S100A16 Protein S100 in Sus scrofa

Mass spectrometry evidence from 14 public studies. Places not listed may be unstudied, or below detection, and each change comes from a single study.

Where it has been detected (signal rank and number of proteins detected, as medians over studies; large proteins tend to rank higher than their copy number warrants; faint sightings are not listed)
- cerebral cortex; no. 620 of 4600 (1 study)
- caudate nucleus; no. 740 of 5100 (1 study)
- vocal fold; no. 900 of 1600 (1 study)
- anterior pituitary cells; no. 1900 of 6400 (1 study)
- lung lower lobe; no. 1400 of 3200 (1 study)
- lung upper lobe; no. 1500 of 2900 (1 study)
- right atrium; no. 2000 of 5200 (1 study)
- lung; no. 1500 of 2400 (1 study)
- left atrium; no. 2300 of 5200 (1 study)
- right ventricle; no. 2400 of 5000 (1 study)
- granulosa cells; no. 2300 of 4300 (1 study)
- left ventricle; no. 2600 of 5000 (1 study)
- pancreas; no. 3400 of 6500 (2 studies, 3000 to 3800)
- pituitary gland; no. 4100 of 6400 (1 study)

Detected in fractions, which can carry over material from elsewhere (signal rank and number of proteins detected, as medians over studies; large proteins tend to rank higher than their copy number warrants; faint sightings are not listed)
- gastric parietal cells, stimulation-associated vesicles; no. 200 of 2400 (1 study)
- gastric parietal cells, tubulovesicles; no. 240 of 2400 (1 study)
- seminal plasma, extracellular vesicles; no. 380 of 1700 (2 studies, 250 to 520)

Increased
- Duchenne muscular dystrophy model (DMD exon 52 deletion) vs wild type, in skeletal muscle (tibialis cranialis) of 3.5-month-old pigs: 5.4x (n=3)